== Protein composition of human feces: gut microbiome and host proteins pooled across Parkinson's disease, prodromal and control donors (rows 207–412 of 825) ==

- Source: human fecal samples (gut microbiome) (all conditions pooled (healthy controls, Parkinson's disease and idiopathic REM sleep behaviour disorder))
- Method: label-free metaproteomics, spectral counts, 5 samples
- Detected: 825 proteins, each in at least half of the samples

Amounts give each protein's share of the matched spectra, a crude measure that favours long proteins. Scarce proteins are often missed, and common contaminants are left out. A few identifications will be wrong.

gene,description,matched_species,abundance (%),detected_in
rpsI,Small ribosomal subunit protein uS9,Blautia wexlerae,0.12,5/5
F7D25_09340,Glutamate dehydrogenase,Segatella copri,0.12,3/5
DW001_11955,Carbohydrate ABC transporter substrate-binding protein,Agathobacter rectalis,0.12,5/5
CKMT1A,"Creatine kinase U-type, mitochondrial",Homo sapiens,0.12,5/5
carB,Carbamoyl phosphate synthase large chain,Agathobacter rectalis,0.12,3/5
purL,Phosphoribosylformylglycinamidine synthase,Blautia wexlerae,0.12,4/5
A0A174Q1V7,Phosphoglucomutase,Blautia wexlerae,0.12,3/5
LD38_00840,Sporulation protein,Agathobacter rectalis,0.12,5/5
ERS852478_00776,Carbohydrate ABC transporter substrate-binding protein,Blautia wexlerae,0.12,4/5
GAPDH,Glyceraldehyde-3-phosphate dehydrogenase,Homo sapiens,0.11,4/5
acsD,Acetyl-CoA decarbonylase/synthase complex subunit delta,Blautia wexlerae,0.11,5/5
ZG16,Zymogen granule membrane protein 16,Homo sapiens,0.11,3/5
rpsI,Small ribosomal subunit protein uS9,Phocaeicola vulgatus,0.11,4/5
FYL37_11305,"Alpha-1,4 glucan phosphorylase",Agathobacter rectalis,0.11,3/5
CEACAM1,Cell adhesion molecule CEACAM1,Homo sapiens,0.11,5/5
rplO,Large ribosomal subunit protein uL15,Anthropogastromicrobium aceti,0.11,5/5
rplA,Large ribosomal subunit protein uL1,Escherichia coli,0.11,5/5
rpsK,Small ribosomal subunit protein uS11,Blautia wexlerae,0.11,5/5
MYH7,Myosin-7,Homo sapiens,0.11,4/5
MME,Neprilysin,Homo sapiens,0.11,4/5
rpsS,Small ribosomal subunit protein uS19,Agathobacter rectalis,0.11,4/5
DWV78_03810,Glutamine synthetase type III,Agathobacter rectalis,0.11,4/5
DWX06_02000,Elongation factor G,Agathobacter rectalis,0.11,3/5
rpsM,30S ribosomal protein S13,Blautia wexlerae,0.11,5/5
CEL,Bile salt-activated lipase,Homo sapiens,0.11,3/5
infC,Translation initiation factor IF-3,Blautia wexlerae,0.11,5/5
MYL1,"Myosin light chain 1/3, skeletal muscle isoform",Homo sapiens,0.11,5/5
eno_2,Enolase,Blautia wexlerae,0.11,5/5
dnaK,Chaperone protein DnaK,Anthropogastromicrobium aceti,0.11,4/5
rplJ,Large ribosomal subunit protein uL10,Agathobacter rectalis,0.11,5/5
rpsA,30S ribosomal protein S1,Agathobacter rectalis,0.11,4/5
GAY01_17890,Elongation factor G,Phocaeicola vulgatus,0.11,4/5
rpsK,Small ribosomal subunit protein uS11,Agathobacter rectalis,0.1,4/5
gltA,NADPH-dependent glutamate synthase,Blautia wexlerae,0.1,4/5
rpsD,Small ribosomal subunit protein uS4,Blautia wexlerae,0.1,5/5
LKD48_12450,ABC transporter substrate-binding protein,Anthropogastromicrobium aceti,0.1,4/5
ERS852523_02012,"ABC-type uncharacterized transport system, periplasmic component",Blautia wexlerae,0.1,4/5
T1815_05531,Formate acetyltransferase,Agathobacter rectalis,0.1,4/5
G4952_09215,HPr family phosphocarrier protein,Blautia wexlerae,0.1,5/5
rplV,Large ribosomal subunit protein uL22,Agathobacter rectalis,0.1,4/5
rsxC,Ion-translocating oxidoreductase complex subunit C,Blautia wexlerae,0.1,3/5
groL,Chaperonin GroEL,Anthropogastromicrobium aceti,0.1,5/5
rplF,Large ribosomal subunit protein uL6,Blautia wexlerae,0.1,5/5
fucA,Class II aldolase/adducin family protein,Blautia wexlerae,0.1,4/5
gutB_2,Sorbitol dehydrogenase,Blautia wexlerae,0.1,3/5
GT712_03015,Transporter substrate-binding domain-containing protein,Blautia wexlerae,0.1,5/5
PLA2G1B,Phospholipase A2,Homo sapiens,0.1,4/5
glyQS,Glycine--tRNA ligase,Blautia wexlerae,0.098,3/5
rplI,Large ribosomal subunit protein bL9,Blautia wexlerae,0.098,3/5
ftsZ,Cell division protein FtsZ,Blautia wexlerae,0.098,4/5
GT728_00765,Chromosome segregation protein,Blautia wexlerae,0.097,3/5
gdhA,Glutamate dehydrogenase,Blautia wexlerae,0.097,5/5
COL1A1,Collagen alpha-1(I) chain,Homo sapiens,0.097,4/5
DWW27_15855,Cell surface protein,Phocaeicola vulgatus,0.096,3/5
rplB,Large ribosomal subunit protein uL2,Blautia wexlerae,0.094,5/5
NNC55_02340,TonB-dependent receptor,Segatella copri,0.094,3/5
atpA,ATP synthase subunit alpha,Agathobacter rectalis,0.094,4/5
ftsZ,Cell division protein FtsZ,Agathobacter rectalis,0.093,4/5
PRSS1,Serine protease 1,Homo sapiens,0.093,4/5
rpsP,Small ribosomal subunit protein bS16,Phocaeicola vulgatus,0.092,4/5
atpD_1,ATP synthase subunit beta,Agathobacter rectalis,0.092,3/5
BHV80_00830,Energy transducer TonB,Phocaeicola vulgatus,0.091,5/5
G4952_07925,ABC transporter substrate-binding protein,Blautia wexlerae,0.091,5/5
F7D57_03340,Malate dehydrogenase,Segatella copri,0.09,3/5
rpsN,Small ribosomal subunit protein uS14,Phocaeicola vulgatus,0.09,3/5
ONT16_12250,Energy transducer TonB,Segatella copri,0.09,3/5
rpoA,DNA-directed RNA polymerase subunit alpha,Segatella copri,0.089,3/5
rpsU,Small ribosomal subunit protein bS21,Agathobacter rectalis,0.089,4/5
rpsH,Small ribosomal subunit protein uS8,Agathobacter rectalis,0.088,4/5
MUC5B,Mucin-5B,Homo sapiens,0.088,4/5
DWW89_12705,branched-chain-amino-acid transaminase,Agathobacter rectalis,0.088,3/5
ttdA_2,L(+)-tartrate dehydratase subunit alpha,Agathobacter rectalis,0.087,3/5
ATP2A1,Sarcoplasmic/endoplasmic reticulum calcium ATPase 1,Homo sapiens,0.087,3/5
CLPS,Colipase,Homo sapiens,0.086,4/5
ilvC,Ketol-acid reductoisomerase,Segatella copri,0.086,3/5
mprA_2,DNA-binding response regulator,Phocaeicola vulgatus,0.086,3/5
fusA,Elongation factor G,Phocaeicola vulgatus,0.085,4/5
pnp,Polyribonucleotide nucleotidyltransferase,Agathobacter rectalis,0.085,3/5
CFT61_04965,NIF system FeS cluster assembly NifU N-terminal domain-containing protein,Segatella copri,0.084,3/5
gsiB_2,Glutathione-binding protein GsiB,Blautia wexlerae,0.084,5/5
pfp,Pyrophosphate--fructose 6-phosphate 1-phosphotransferase,Segatella copri,0.083,5/5
groEL,Chaperonin GroEL,Acetivibrio thermocellus,0.083,4/5
rbr3A,NADH peroxidase,Phocaeicola vulgatus,0.083,4/5
rplP,Large ribosomal subunit protein uL16,Phocaeicola vulgatus,0.082,4/5
rpsI,Small ribosomal subunit protein uS9,Anthropogastromicrobium aceti,0.082,5/5
rplB,Large ribosomal subunit protein uL2,Segatella copri,0.081,5/5
rpoC,DNA-directed RNA polymerase subunit beta',Agathobacter rectalis,0.08,3/5
ENPP7,Ectonucleotide pyrophosphatase/phosphodiesterase family member 7,Homo sapiens,0.08,3/5
MUC5AC,Mucin-5AC,Homo sapiens,0.079,5/5
rpsB,Small ribosomal subunit protein uS2,Anthropogastromicrobium aceti,0.079,4/5
rplA,Large ribosomal subunit protein uL1,Blautia wexlerae,0.079,4/5
F7D59_07785,Succinate dehydrogenase/fumarate reductase iron-sulfur subunit,Segatella copri,0.079,4/5
LYZ,Lysozyme C,Homo sapiens,0.078,5/5
rplU,Large ribosomal subunit protein bL21,Agathobacter rectalis,0.078,5/5
fusA,Elongation factor G,Anthropogastromicrobium aceti,0.077,3/5
MEP1A,Meprin A subunit alpha,Homo sapiens,0.076,5/5
rpsN,Small ribosomal subunit protein uS14,Segatella copri,0.076,3/5
rplQ,Large ribosomal subunit protein bL17,Phocaeicola vulgatus,0.076,4/5
rplE,Large ribosomal subunit protein uL5,Anthropogastromicrobium aceti,0.076,5/5
groEL,Chaperonin GroEL,Escherichia coli,0.076,4/5
ERS852580_02847,Uncharacterized protein,Agathobacter rectalis,0.075,3/5
rplN,Large ribosomal subunit protein uL14,Segatella copri,0.075,5/5
ompA,Majour outer mambrane protein OmpA,Phocaeicola vulgatus,0.075,4/5
rplQ,Large ribosomal subunit protein bL17,Blautia wexlerae,0.075,5/5
ADH1,Alcohol dehydrogenase 1,Saccharomyces cerevisiae,0.074,3/5
nusA,Transcription termination/antitermination protein NusA,Agathobacter rectalis,0.074,4/5
guaA,GMP synthase [glutamine-hydrolyzing],Blautia wexlerae,0.073,3/5
pgi,Glucose-6-phosphate isomerase,Blautia wexlerae,0.073,3/5
DW105_12430,AhpC/TSA family protein,Phocaeicola vulgatus,0.072,3/5
rplJ,Large ribosomal subunit protein uL10,Blautia wexlerae,0.072,5/5
VDAC1,Non-selective voltage-gated ion channel VDAC1,Homo sapiens,0.072,4/5
mdh_2,Malate dehydrogenase,Phocaeicola vulgatus,0.071,4/5
DW783_19325,Peptidylprolyl isomerase,Phocaeicola vulgatus,0.071,4/5
LKD48_08890,Extracellular solute-binding protein,Anthropogastromicrobium aceti,0.07,4/5
serS,Serine--tRNA ligase,Anthropogastromicrobium aceti,0.069,4/5
DWY38_04230,Glutamate dehydrogenase,Agathobacter rectalis,0.069,4/5
SERPINB1,Leukocyte elastase inhibitor,Homo sapiens,0.069,5/5
rpsG,Small ribosomal subunit protein uS7,Segatella copri,0.069,3/5
MYL11,Myosin regulatory light chain 11,Homo sapiens,0.069,3/5
DWV78_03170,Phosphoglucomutase,Agathobacter rectalis,0.069,3/5
rplV,Large ribosomal subunit protein uL22,Phocaeicola vulgatus,0.069,5/5
BvMPK_2263,Hsp20/alpha crystallin family protein,Phocaeicola vulgatus,0.069,5/5
carB_1,Carbamoyl-phosphate synthase (Glutamine-hydrolyzing) large subunit,Phocaeicola vulgatus,0.069,3/5
adhE,Aldehyde-alcohol dehydrogenase,Blautia wexlerae,0.069,3/5
rplA,Large ribosomal subunit protein uL1,Anthropogastromicrobium aceti,0.068,5/5
rpsJ,Small ribosomal subunit protein uS10,Phocaeicola vulgatus,0.068,5/5
DEFA3,Neutrophil defensin 3,Homo sapiens,0.067,5/5
guaB,Inosine-5'-monophosphate dehydrogenase,Blautia wexlerae,0.067,3/5
G4952_00230,BMC domain-containing protein,Blautia wexlerae,0.067,4/5
rpsM,Small ribosomal subunit protein uS13,Segatella copri,0.067,4/5
ssb,Single-stranded DNA-binding protein,Agathobacter rectalis,0.067,5/5
atpD,ATP synthase subunit beta,Anthropogastromicrobium aceti,0.067,3/5
G4952_02695,Ferrous iron transport protein A,Blautia wexlerae,0.066,5/5
GAZ06_16865,Peptidyl-prolyl cis-trans isomerase,Phocaeicola vulgatus,0.066,4/5
purC,Phosphoribosylaminoimidazole-succinocarboxamide synthase,Agathobacter rectalis,0.066,3/5
BHV80_20000,NifU-related domain containing protein,Phocaeicola vulgatus,0.066,3/5
DXD13_06745,GGGtGRT protein,Agathobacter rectalis,0.066,3/5
ackA,Acetate kinase,Agathobacter rectalis,0.066,3/5
rfbA,Glucose-1-phosphate thymidylyltransferase,Blautia wexlerae,0.066,3/5
BvMPK_2146,GGGtGRT motif protein,Phocaeicola vulgatus,0.065,4/5
rpsC,Small ribosomal subunit protein uS3,Blautia wexlerae,0.065,5/5
asd,Aspartate-semialdehyde dehydrogenase,Agathobacter rectalis,0.065,3/5
rplA,Large ribosomal subunit protein uL1,Phocaeicola vulgatus,0.065,5/5
DW028_00085,IMP cyclohydrolase,Agathobacter rectalis,0.065,5/5
tal,Probable transaldolase,Blautia wexlerae,0.064,4/5
metK_1,S-adenosylmethionine synthase,Agathobacter rectalis,0.064,3/5
pta,Phosphate acetyltransferase,Agathobacter rectalis,0.064,4/5
rpsE,Small ribosomal subunit protein uS5,Anthropogastromicrobium aceti,0.064,5/5
tsf,Elongation factor Ts,Blautia wexlerae,0.064,4/5
rpsL,Small ribosomal subunit protein uS12,Phocaeicola vulgatus,0.063,5/5
rpsP,Small ribosomal subunit protein bS16,Blautia wexlerae,0.063,3/5
rpmC,Large ribosomal subunit protein uL29,Blautia wexlerae,0.063,3/5
DXD46_09605,Cell surface protein,Phocaeicola vulgatus,0.062,3/5
CKM,Creatine kinase M-type,Homo sapiens,0.062,3/5
fucO,Lactaldehyde reductase,Anthropogastromicrobium aceti,0.062,3/5
pflB,Formate acetyltransferase,Segatella copri,0.061,3/5
rplV,50S ribosomal protein L22,Blautia wexlerae,0.06,5/5
galE,UDP-glucose 4-epimerase,Agathobacter rectalis,0.06,3/5
CLCA4,Calcium-activated chloride channel regulator 4,Homo sapiens,0.06,4/5
galK,Galactokinase,Phocaeicola vulgatus,0.06,3/5
rpsD,Small ribosomal subunit protein uS4,Escherichia coli,0.059,4/5
efp,Elongation factor P,Agathobacter rectalis,0.059,4/5
serC,Phosphoserine aminotransferase,Blautia wexlerae,0.059,4/5
DW038_10600,Poly(Hydroxyalcanoate) granule associated protein (Phasin),Agathobacter rectalis,0.058,4/5
rplK,Large ribosomal subunit protein uL11,Phocaeicola vulgatus,0.058,4/5
ERS852478_03082,MBG domain-containing protein,Blautia wexlerae,0.058,3/5
infC,Translation initiation factor IF-3,Agathobacter rectalis,0.058,5/5
CELA2A,Chymotrypsin-like elastase family member 2A,Homo sapiens,0.058,4/5
BHV80_04350,Nucleotidyltransferase,Phocaeicola vulgatus,0.058,3/5
DXD95_02385,Substrate-binding domain-containing protein,Agathobacter rectalis,0.058,5/5
LK487_13655,Flagellin,Agathobacter rectalis,0.057,3/5
ahpC,Alkyl hydroperoxide reductase C,Phocaeicola vulgatus,0.057,3/5
rpsB,Small ribosomal subunit protein uS2,Agathobacter rectalis,0.057,3/5
LKD48_03525,Extracellular solute-binding protein,Anthropogastromicrobium aceti,0.057,3/5
PYGM,"Glycogen phosphorylase, muscle form",Oryctolagus cuniculus,0.057,4/5
dapE,Probable succinyl-diaminopimelate desuccinylase,Blautia wexlerae,0.057,3/5
gpmI,"2,3-bisphosphoglycerate-independent phosphoglycerate mutase",Agathobacter rectalis,0.057,3/5
rpoB,DNA-directed RNA polymerase subunit beta,Phocaeicola vulgatus,0.057,3/5
gno,Gluconate 5-dehydrogenase,Phocaeicola vulgatus,0.057,4/5
CELA3B,Chymotrypsin-like elastase family member 3B,Homo sapiens,0.057,3/5
glgP_1,"Alpha-1,4 glucan phosphorylase",Blautia wexlerae,0.057,3/5
rffG_2,"dTDP-glucose 4,6-dehydratase",Agathobacter rectalis,0.057,3/5
pgk,Phosphoglycerate kinase,Streptococcus sanguinis,0.056,4/5
DW192_02170,Propionyl-CoA carboxylase beta chain,Segatella copri,0.056,3/5
SERPINA3,Alpha-1-antichymotrypsin,Homo sapiens,0.056,3/5
rpoC,DNA-directed RNA polymerase subunit beta',Segatella copri,0.056,3/5
adk,Adenylate kinase,Agathobacter rectalis,0.056,4/5
G4952_16010,Substrate-binding domain-containing protein,Blautia wexlerae,0.055,4/5
DXD95_08320,Probable transcriptional regulatory protein DXD95_08320,Agathobacter rectalis,0.055,5/5
G4952_01470,"Bifunctional 5,10-methylene-tetrahydrofolate dehydrogenase/5,10-methylene-tetrahydrofolate cyclohydrolase",Blautia wexlerae,0.055,4/5
rsxC,Ion-translocating oxidoreductase complex subunit C,Agathobacter rectalis,0.054,3/5
fucO,"L-1,2-propanediol oxidoreductase",Agathobacter rectalis,0.054,3/5
FYL31_10485,Transketolase family protein,Agathobacter rectalis,0.054,3/5
rplC,Large ribosomal subunit protein uL3,Agathobacter rectalis,0.054,4/5
MPO,Myeloperoxidase,Homo sapiens,0.054,4/5
csp,Cold shock-like protein,Agathobacter rectalis,0.053,5/5
rpsL,Small ribosomal subunit protein uS12,Anthropogastromicrobium aceti,0.053,4/5
SELENBP1,Methanethiol oxidase,Homo sapiens,0.053,3/5
BvMPK_0985,succinate dehydrogenase,Phocaeicola vulgatus,0.053,3/5
F7D57_12365,Glycosyltransferase family 1 protein,Segatella copri,0.053,3/5
asd,Aspartate-semialdehyde dehydrogenase,Segatella copri,0.053,3/5
ppiB,Peptidyl-prolyl cis-trans isomerase,Blautia wexlerae,0.053,4/5
DW001_13370,GatB/YqeY domain-containing protein,Agathobacter rectalis,0.052,3/5
G4952_00170,Substrate-binding domain-containing protein,Blautia wexlerae,0.052,4/5
G4952_09530,Mrp/NBP35 family ATP-binding protein,Blautia wexlerae,0.052,4/5
DW038_09350,ABC transporter substrate-binding protein,Agathobacter rectalis,0.052,4/5